Bos taurus TRAP1 Heat shock protein 75 kDa, mitochondrial

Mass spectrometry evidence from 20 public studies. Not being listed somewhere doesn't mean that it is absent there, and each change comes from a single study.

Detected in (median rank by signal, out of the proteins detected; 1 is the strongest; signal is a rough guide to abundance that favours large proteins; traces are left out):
* oocytes  rank 95 of 840 (1 study)
* 4-6 cell embryo  rank 170 of 1600 (1 study)
* embryo  rank 180 of 1700 (1 study)
* kidney  rank 360 of 5200 (1 study)
* 8-12 cell embryo  rank 230 of 1600 (1 study)
* rumen epithelium  rank 400 of 3000 (1 study)
* blastocyst  rank 400 of 2200 (2 studies, 280 to 510)
* arcuate nucleus  rank 570 of 4300 (1 study)
* MDBK cells (Bos taurus with Caprine alphaherpesvirus 1)  rank 490 of 3100 (1 study)
* MDBK cells  rank 520 of 3100 (1 study)
* granulosa cells  rank 840 of 4100 (1 study)
* myoblasts  rank 970 of 4800 (1 study)
* cumulus cells  rank 860 of 2100 (1 study)
* corpus luteum  rank 810 of 1700 (1 study)
* peripheral blood lymphocytes  rank 860 of 1900 (1 study)
* submandibular gland  rank 1400 of 3100 (1 study)
* sperm  rank 1300 of 2500 (1 study)
* testis  rank 1900 of 4400 (1 study)
* anterior pituitary  rank 1900 of 3800 (1 study)

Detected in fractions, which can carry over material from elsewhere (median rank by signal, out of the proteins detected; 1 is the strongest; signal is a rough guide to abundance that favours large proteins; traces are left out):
* heart, mitochondria  rank 270 of 3500 (1 study)
* oviduct, decellularized extracellular matrix  rank 490 of 2500 (1 study)
* endometrium, decellularized extracellular matrix  rank 510 of 1900 (1 study)
* ovarian medulla, decellularized extracellular matrix  rank 630 of 2200 (1 study)

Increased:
* pregnancy month >7 vs month 1-2 [corpus luteum of German Fleckvieh dairy cows]: 1.7x (n=8)
* heat inactivation after EV depletion vs heat inactivation before EV depletion [small extracellular vesicles isolated by ultracentrifugation from foetal bovine serum]: 2.4x (n=3)